# Sugar phosphate phosphatase (NCU07814), Neurospora crassa

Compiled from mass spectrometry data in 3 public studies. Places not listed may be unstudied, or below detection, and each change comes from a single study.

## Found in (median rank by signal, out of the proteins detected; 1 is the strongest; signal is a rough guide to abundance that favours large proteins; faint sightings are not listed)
- mycelium	#830 of 3600 (1 study)
- cultured cells	#990 of 3200 (2 studies, 730 to 1200)
- conidia	#1200 of 3600 (1 study)